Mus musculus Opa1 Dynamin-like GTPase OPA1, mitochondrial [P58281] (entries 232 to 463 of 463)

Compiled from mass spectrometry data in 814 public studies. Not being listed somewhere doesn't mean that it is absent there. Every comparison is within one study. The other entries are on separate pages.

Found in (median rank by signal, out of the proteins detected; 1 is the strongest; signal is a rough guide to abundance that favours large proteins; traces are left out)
- bone marrow inflammatory monocytes | #1900 of 6700 (1 study)
- flexor digitorum brevis muscle | #960 of 1700 (1 study)
- cardiac outflow tract | #1900 of 6200 (1 study)
- superior mesenteric artery | #1200 of 2400 (1 study)
- leukemia stem cells | #1800 of 6100 (2 studies, 1500 to 2200)
- Hoxb8-derived macrophages | #1700 of 5100 (2 studies, 1500 to 1900)
- C2C12 cells | #1900 of 6100 (2 studies, 1400 to 2400)
- bone marrow | #1900 of 6200 (3 studies, 1100 to 3000)
- macrophages | #1800 of 5500 (2 studies, 1600 to 2000)
- iKras PDAC cells | #1800 of 5100 (1 study)
- neocortex | #1800 of 5100 (1 study)
- lung neutrophils | #1600 of 4000 (2 studies, 1200 to 1900)
- midbrain | #1800 of 5100 (1 study)
- cultured microglia | #2100 of 7000 (1 study)
- colon crypt stem cells | #1000 of 1600 (1 study)
- calvaria | #1700 of 4600 (1 study)
- bone marrow-derived macrophages | #1800 of 5100 (11 studies, middle half 860 to 2300)
- NCU10K cells | #1500 of 3600 (1 study)
- cecal submucosal edema | #1200 of 2100 (1 study)
- pancreatic cancer cells | #2100 of 7100 (1 study)
- cytotoxic T cells | #2100 of 6600 (5 studies, 1800 to 2200)
- hematopoietic progenitor cells | #2100 of 6600 (1 study)
- lymph node fibroblastic reticular cells | #1400 of 2800 (1 study)
- IMG microglial cells | #2300 of 7700 (2 studies, 2100 to 2400)
- small intestine | #1900 of 5200 (3 studies, 440 to 2400)
- intestinal crypts | #1600 of 3800 (2 studies, 570 to 2600)
- immortalized bone marrow-derived macrophages | #1900 of 5100 (3 studies, 1600 to 2000)
- reticulocytes | #1300 of 2500 (1 study)
- round spermatids | #2100 of 6100 (2 studies, 1300 to 2900)
- bone marrow-derived dendritic cells | #1400 of 2900 (2 studies, 1200 to 1700)
- bone marrow-derived dendritic cells (Mus musculus with Murine coronavirus) | #1300 of 2600 (1 study)
- hepatoma cells | #2500 of 8600 (1 study)
- gonadal white adipocytes | #2300 of 7600 (1 study)
- bone marrow monocytes | #1700 of 4100 (1 study)
- cortical GFP-negative cells | #1700 of 3900 (2 studies, 1600 to 1800)
- CD4+ T cells | #2300 of 7100 (7 studies, 920 to 3200)
- BV-2 cells | #2100 of 6100 (4 studies, 1500 to 2900)
- embryonic fibroblasts | #2100 of 5900 (22 studies, middle half 1600 to 2400)
- jejunum | #2000 of 5400 (3 studies, 1800 to 3400)
- paw skin | #2300 of 6900 (2 studies)
- skin | #2100 of 5400 (2 studies, 1200 to 3000)
- RAW264.7 cells | #2000 of 5100 (4 studies, 940 to 2700)
- tenocytes | #2200 of 6200 (1 study)
- pancreatic cancer organoids | #2000 of 5100 (1 study)
- Hoxb8 progenitor cells | #2000 of 4800 (1 study)
- C2C12 myotubes | #1800 of 3800 (3 studies, 1400 to 2300)
- kidney cortex | #1200 of 1800 (1 study)
- small cell lung cancer cells | #2200 of 5700 (1 study)
- pulmonary artery smooth muscle cells | #1400 of 2200 (1 study)
- bone marrow neutrophils | #1900 of 4000 (3 studies, 1600 to 2700)
- lens | #1700 of 3200 (1 study)
- subcutaneous white adipose tissue | #2400 of 6100 (3 studies, 1600 to 2600)
- spleen T cells | #1800 of 3300 (1 study)
- pre-B cells | #1700 of 3000 (2 studies, 1500 to 1900)
- 3T3-L1 adipocytes | #1700 of 3000 (1 study)
- fetal liver HSPCs | #1900 of 3800 (1 study)
- MPC3 cells | #1600 of 2500 (1 study)
- CGR8 cells | #2500 of 6000 (1 study)
- neural stem cells | #2000 of 4000 (3 studies, 950 to 2100)
- induced regulatory T cells | #2000 of 3800 (1 study)
- Hepa 1-6 cells | #2900 of 7800 (1 study)
- Paneth cells | #2300 of 4600 (1 study)
- Paneth cells (Mus musculus with Salmonella enterica) | #2400 of 4600 (1 study)
- J774A.1 cells | #2800 of 5900 (1 study)
- mast cells | #2900 of 6600 (1 study)
- nucleus pulposus | #2400 of 4300 (1 study)
- muscle stem cells | #2800 of 5900 (2 studies, 2100 to 3500)
- pancreatic epithelial cells | #2700 of 5400 (1 study)
- neuroblastoma tumor | #3300 of 8200 (2 studies, 3300 to 3400)
- blood myeloid cells | #2900 of 6000 (1 study)
- calvarial osteoblasts | #2600 of 4800 (1 study)
- BMA3.1A7 cells | #2800 of 5500 (1 study)
- AML12 cells | #2400 of 4100 (3 studies, 1300 to 2500)
- γδT17 cells | #3200 of 6100 (1 study)
- Hoxb8-derived neutrophils | #2600 of 3900 (1 study)
- hippocampal graft (Homo sapiens with Mus musculus) | #3900 of 7600 (1 study)
- T-cell blasts | #2900 of 4100 (1 study)

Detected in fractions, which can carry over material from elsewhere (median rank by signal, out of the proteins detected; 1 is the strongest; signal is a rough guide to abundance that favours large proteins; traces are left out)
- hippocampus, autophagic vesicles | #24 of 1800 (1 study)
- forebrain, integral membranes | #30 of 1900 (1 study)
- heart, integral membranes | #30 of 1100 (1 study)
- kidney, integral membranes | #40 of 1700 (1 study)
- cerebral cortex, synaptoneurosomes | #86 of 5500 (2 studies, 84 to 89)
- brain, membranes | #81 of 3900 (3 studies, 64 to 430)
- spleen, integral membranes | #77 of 2200 (1 study)
- hippocampus, FACS-sorted mossy fiber synaptosomes | #84 of 2400 (1 study)
- skeletal muscle, integral membranes | #66 of 1100 (1 study)
- striatum, synaptic mitochondria | #65 of 1000 (1 study)
- brain, synaptic vesicles | #110 of 3100 (1 study)
- prefrontal cortex, synaptic membranes | #110 of 3100 (1 study)
- lung, integral membranes | #100 of 2200 (1 study)
- brain, mitochondria | #110 of 2400 (3 studies, 94 to 140)
- striatum, synaptosomes | #160 of 4300 (2 studies, 60 to 250)
- heart left ventricle, soluble fraction | #150 of 3800 (1 study)
- urinary bladder, integral membranes | #110 of 1800 (1 study)
- brain, synaptosomes | #110 of 1800 (1 study)
- striatum, synaptic membranes | #140 of 2700 (2 studies, 110 to 170)
- brain, synaptoneurosomes | #190 of 4300 (1 study)
- heart, membranes | #190 of 3800 (2 studies, 80 to 290)
- striatum synaptosomes, synaptosomes | #150 of 2500 (1 study)
- brown adipose tissue, mitochondria | #110 of 1100 (7 studies, 70 to 140)
- cerebral cortex, synaptosomes | #270 of 6400 (2 studies, 70 to 480)
- MH-S cells, extracellular vesicles | #230 of 4300 (1 study)
- hippocampus, synaptic membranes | #190 of 2900 (1 study)
- gastrocnemius muscle, soluble fraction | #240 of 4300 (1 study)
- synaptosomes | #190 of 2300 (2 studies, 170 to 200)
- hippocampus, synaptosomes | #260 of 3900 (6 studies, 16 to 470)
- heart, mitochondria | #140 of 990 (14 studies, middle half 130 to 160)
- cerebral cortex, synaptic membranes | #150 of 1100 (1 study)
- brain, myelin | #200 of 1600 (1 study)
- kidney, mitochondria | #170 of 1100 (2 studies)
- brown adipocytes, mitochondria | #290 of 3200 (1 study)
- skeletal muscle, mitochondria | #150 of 800 (2 studies, 140 to 160)
- cerebellum, synaptic membranes | #290 of 3000 (1 study)
- retina photoreceptor segments, photoreceptor segments | #290 of 3000 (1 study)
- heart, decellularized extracellular matrix | #280 of 2600 (1 study)
- hippocampus, P2 membrane fraction | #310 of 2900 (1 study)
- spinal cord, insoluble fraction | #360 of 3800 (1 study)
- intestine, integral membranes | #270 of 1900 (1 study)
- primary hepatocytes, insoluble fraction | #300 of 2200 (1 study)
- kidney tubular epithelial cells, mitochondria | #240 of 1400 (1 study)
- retina, membranes | #420 of 4200 (1 study)
- cerebral cortex, synaptic fraction | #280 of 1700 (1 study)
- GT1-7 cells, light organelle pellet | #410 of 3500 (1 study)
- intestinal organoids, mitochondria | #380 of 2700 (1 study)
- GT1-7 cells, mitochondria | #440 of 3400 (1 study)
- liver, mitochondria | #340 of 1800 (6 studies, 240 to 520)
- mesothelial cells, membranes | #630 of 6000 (1 study)
- inferior colliculus, synaptosome-enriched P2 fraction | #560 of 4700 (1 study)
- liver, cytoplasm | #690 of 6600 (1 study)
- brain and spinal cord, myelin | #590 of 4400 (1 study)
- primary myoblasts, cytoplasm | #550 of 3800 (1 study)
- cerebellar neurons, axons | #300 of 1100 (1 study)
- stem cells, chromatin | #660 of 4600 (1 study)
- kidney, nuclear extract | #840 of 7200 (1 study)
- liver, nuclear extract | #800 of 6500 (1 study)
- pancreas, soluble fraction | #620 of 4000 (1 study)
- mesothelial cells, cytosol | #510 of 2600 (1 study)
- small intestinal epithelial cells, membranes | #820 of 6400 (1 study)
- brain, extracellular vesicles | #500 of 2100 (1 study)
- MC38 cells, culture medium | #480 of 1800 (1 study)
- bone marrow, membranes | #1100 of 8500 (1 study)
- hepatic stellate cells, cytosol | #690 of 3100 (1 study)
- embryonic fibroblasts, membranes | #800 of 3700 (1 study)
- cortical neuron neurites, neurites | #900 of 4500 (1 study)
- frontal cortex, synaptosomes | #770 of 3000 (1 study)
- cortical neuron soma, soma | #1100 of 5800 (1 study)
- lung, nuclear extract | #1200 of 7400 (1 study)
- brain microvessels, microvascular fragments | #1400 of 9100 (1 study)
- tail tendon, soluble fraction | #760 of 2600 (1 study)
- liver, membranes | #1000 of 3500 (1 study)
- pluripotent stem cells, chromatin | #1400 of 5600 (1 study)
- cerebral cortex, cytosol | #1700 of 8200 (1 study)
- gonadal white adipocytes, culture medium | #2000 of 6900 (1 study)

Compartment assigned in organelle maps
- mitochondrion | E14TG2a cells

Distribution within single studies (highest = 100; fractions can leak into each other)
- left ventricle 100, right ventricle 97, left atrium 55, right atrium 50
- brain 100, kidney 77, liver 55
- kidney 100, lung 14, spleen 7, thymus 6
- brain 100, kidney 77, liver 49
- heart 100, brain 89, kidney 44, stomach 35, down to bone marrow 16
- dorsal spinal cord 100, dorsal root ganglion 58, sciatic nerve 35, paw skin 22
- fractions of 4T1 cells: blebbisomes 100, large extracellular vesicles 26, 2800 g pellet 25, motile vesicles 7, down to small extracellular vesicles 7

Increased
- high-fat diet vs normal chow diet — aorta arch of adult male Ldlr-/- mice — 1.6x (n=5)
- FOXO inhibitor vs none, both with L-carnitine under mTOR inhibitor for 5 days — single pre-implantation mouse embryos — 1.6x (n=5)
- 4 weeks vs 1 week of age — brain of C57BL/6J mice — 2.1x (n=9)
- 4 weeks vs 1 week of age — kidney of C57BL/6J mice — 2.7x (n=10)
- NPLC0393 vs no NPLC0393, both with CCl4 — liver of male C57BL/6 mice — 1.3x (n=3)
- IMT vs vehicle, both on a chow diet — liver tissue of adult male C57BL/6N mice on a chow diet — 1.5x (n=3)
- IMT vs vehicle, both on a high-fat diet — liver tissue of adult male C57BL/6N mice on a high-fat diet — 1.5x (n=3)
- IMT vs vehicle, both on a chow diet — ultrapure mitochondria isolated from liver of adult male C57BL/6N mice on a chow diet — 1.7x (n=3)
- 4 weeks vs 1 week of age — liver of C57BL/6J mice — 1.7x (n=10)
- tirapazamine-resistant subline (kept in 5 µM tirapazamine) vs parental line — mouse MH22a hepatoma cells — 1.3x (n=3)
- E15.5 vs E14 — neocortex lysate of CD-1 mice — 1.5x (n=3)
- 24 h 2D culture of primary hepatocytes vs whole liver — primary hepatocytes isolated from liver of adult male C57BL/6NTac mice and 2D-cultured vs liver of adult male C57BL/6NTac mice — 1.9x (n=8)
- Tekt5 knockout vs wild type — epididymal spermatozoa of adult C57BL/6J mice — 5.6x (n=3)
- cold (5 °C) vs thermoneutral (30 °C), 3 weeks — subcutaneous white adipose tissue of male C57BL/6J mice — 2.7x (n=5)

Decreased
- Lactobacillus reuteri lysate vs untreated, day 8 of differentiation — 3T3-L1 adipocytes differentiated in culture — 1.7x (n=4)
- anti-CD40 + IL-4 (40 h) vs naive — B cells purified from lymph nodes of adult C57BL/6 mice — 1.7x (n=3)
- anti-IgM (40 h) vs naive — B cells purified from lymph nodes of adult C57BL/6 mice — 1.5x (n=3)
- anti-IgM + anti-CD40 (40 h) vs naive — B cells purified from lymph nodes of adult C57BL/6 mice — 1.7x (n=3)
- anti-IgM + anti-CD40 + IL-4 (40 h) vs naive — B cells purified from lymph nodes of adult C57BL/6 mice — 1.7x (n=3)
- anti-IgM + IL-4 (40 h) vs naive — B cells purified from lymph nodes of adult C57BL/6 mice — 1.8x (n=3)
- blastocyst vs full-grown oocyte — blastocysts from C57BL/6J female x PWK/PhJ male mice, cultured in vitro from 8-cell embryos vs full-grown oocytes of C57BL/6J female mice — 1.6x (n=2)
- sorafenib vs DMSO — C2C12 mouse myotubes — 3x (n=3)
- CD3/CD28 stimulation for 48 h vs not stimulated, Foxk1 knockout — CD8+ T cells from wild-type mice — 1.6x (n=4)
- wild-type C. rodentium-attached cells (6 dpi) vs uninfected — EpCAM+ colonic epithelial cells sorted from distal colon of C57BL/6 mice — 1.3x (n=3)
- CRM12 C. rodentium-attached cells (6 dpi) vs uninfected — EpCAM+ colonic epithelial cells sorted from distal colon of C57BL/6 mice — 1.3x (n=3)
- Usp30 knockout vs wild type, IL-2 maintained — in vitro activated cytotoxic T lymphocytes from mouse, maintained in IL-2 — 3.3x (n=4)
- Usp30 knockout vs wild type, both restimulated with anti-CD3 for 4.5 h — in vitro activated cytotoxic T lymphocytes from mouse, maintained in IL-2 — 2.3x (n=4)
- Usp30 knockout vs wild type, both restimulated with anti-CD3 for 4.5 h plus cycloheximide — in vitro activated cytotoxic T lymphocytes from mouse, maintained in IL-2 — 2.7x (n=4)
- serum/LIF steady state vs 2iL ground state — mouse E14Tg2a embryonic stem cells — 1.7x (n=3)
- heterozygous Chchd10 mutant knock-in vs wild type — heart tissue of mice — 1.8x (n=4)
- Lrpprc knockout vs control — Percoll-purified mitochondria from hearts of mice — 1.7x (n=3)
- Rbm20 R636Q knock-in vs wild type — NP-40 soluble fraction of left ventricles of 14-17 week old mice — 1.3x (n=6)
- Rbm20 knockout vs wild type — NP-40 soluble fraction of left ventricles of 14-17 week old mice — 1.4x (n=4)
- day 4 neutrophils vs day 0 progenitors, control cells — neutrophils differentiated from mouse Hoxb8 cells for 4 days vs mouse Hoxb8 cell-derived progenitors, before differentiation — 1.6x (n=3)
- unilateral ureteral obstruction vs sham operation — kidney of adult mice — 13x (n=5)
- postnatal day 1 vs embryonic day 15.5, wild type — whole lenses of postnatal day 1 C57BL/6J mice vs whole lenses of embryonic day 15.5 C57BL/6J mice — 1.4x (n=3)
- DEN-induced tumor vs nontumor tissue of DEN-treated mice — mitochondria isolated from liver of adult C3H/HeJ mice — 1.5x (n=9)
- CCl4 vs olive oil control — liver of male C57BL/6 mice — 1.4x (n=3)
- hepatocyte-specific Atg7 knockout vs control — cytoplasmic fraction of livers from 3-month-old C57BL/6 mice — 1.8x
- hepatocyte Atg7 knockout with p62 T352A vs control — cytoplasmic fraction of livers from 3-month-old C57BL/6 mice — 1.5x
- IgE and IL-4 vs untreated — cultured primary mouse mast cells — 1.5x (n=4)
- 4F mini-oocytes (day 21) vs in vivo fully grown oocytes — oocyte-like cells (mini-oocytes) induced in culture from mouse embryonic stem cells vs fully grown oocytes collected from ovaries of mice — 1.5x (n=3)
- beta-cell Vps41 knockout vs floxed control — pancreatic islets of female mice — 1.6x (n=3)
- Pkp2 conditional knockout vs control — right ventricle of mice — 1.4x (n=5)

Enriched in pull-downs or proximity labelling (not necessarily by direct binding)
- anti-RBM5 mouse antibody pull-down vs no-antibody control, R6/2 model — brain tissue of wild-type and R6/2 Huntington's disease model mice, co-immunoprecipitation — quantified only in HD RBM5 mouse Ab (n=4)
- AP-2 alpha immunoprecipitation vs control IgG immunoprecipitation — anti-AP-2 alpha and control IgG immunoprecipitates from cerebellum of 8-week-old wild-type mice — quantified only in AP-2 alpha IP (n=4)
- AP-2α pull-down vs control IgG — anti-AP-2α pull-downs from embryonic mouse telencephalon (cortex) lysates vs anti-IgG pull-downs from embryonic mouse telencephalon (cortex) lysates — quantified only in AP-2α pull-down (n=5)
- APEX2 labeling vs APEX2-negative control — streptavidin pull-downs from ventral midbrain of adult mice with APEX2 expressed in dopaminergic neurons — 8.3x (n=4)

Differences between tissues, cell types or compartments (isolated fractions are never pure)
- MoVes vs large EVs — extracellular vesicles from mouse 4T1 breast cancer cells — 4.3x lower (n=3)
- MDVs vs parental mitochondria, PINK1 wild-type — Mus musculus brain — 2.7x lower (n=3)
- brain capillary fraction vs whole brain lysate — Mus musculus — 1.8x lower (n=4)
- isolated brain endothelial cells vs full brain tissue — Mus musculus — 2.3x lower (n=4)
- GFP-positive interneurons vs GFP-negative cells, both from sham mice — Mus musculus — 2.9x higher (n=6)
- GFP-positive interneurons vs GFP-negative cells, both sham — Mus musculus — 1.9x higher (n=6)
- dorsal spinal cord vs dorsal root ganglia — Mus musculus — 1.7x higher (n=6)
- kidney vs brain — Mus musculus — 1.3x lower (n=2)
- kidney vs liver, ZT7 — Mus musculus nuclear extract — 2.4x higher (n=3)
- left atrium vs left ventricle — heart tissue of mice — 1.8x lower (n=3)
- liver vs heart — Mus musculus mitochondria — 1.8x lower (n=5)
- liver vs kidney — Mus musculus — 1.7x lower (n=4)
- liver vs brain — Mus musculus — 1.8x lower (n=2)
- liver vs brain — Mus musculus — 2x lower (n=2)
- lung vs kidney — Mus musculus — 7.8x lower (n=3)
- lung vs liver, ZT7 — Mus musculus nuclear extract — 1.6x higher (n=3)
- lung vs liver, ZT10 — Mus musculus nuclear extract — 1.7x lower (n=3)
- podocytes vs endothelial cells — Mus musculus — 1.7x higher (n=5)
- outer nuclear layer vs photoreceptor segments, in control mice — Mus musculus — 8.3x lower (n=6)
- right atrium vs right ventricle — heart tissue of mice — 2x lower (n=3)
- epithelial cell-enriched fraction vs whole jejunum tissue — Mus musculus — 1.6x higher (n=9)
- tendon vs central muscle — soleus muscle of mice, dissected into parts — 1.8x lower (n=4)
- tendon vs muscle-tendon junction — soleus muscle of mice, dissected into parts — 1.7x lower (n=4)